CHLRE_01g023300v5 – Gfo/Idh/MocA-like oxidoreductase N-terminal domain-containing protein, Chlamydomonas reinhardtii

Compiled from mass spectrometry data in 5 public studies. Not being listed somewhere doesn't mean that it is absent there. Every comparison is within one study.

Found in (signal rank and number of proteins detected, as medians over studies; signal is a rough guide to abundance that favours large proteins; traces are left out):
* cultured cells; no. 2100 of 6200 (4 studies, 850 to 3600)

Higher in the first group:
* high light for 24 h vs normal light — Chlamydomonas reinhardtii cells grown photoautotrophically in TP medium (strains CC-124, CC-125 and CC-4375 IFT46::YFP) — 3.2x (n=12)

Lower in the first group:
* raif1 mutant vs wild type — Chlamydomonas reinhardtii cells grown in TAP medium in the dark — 5.2x (n=2)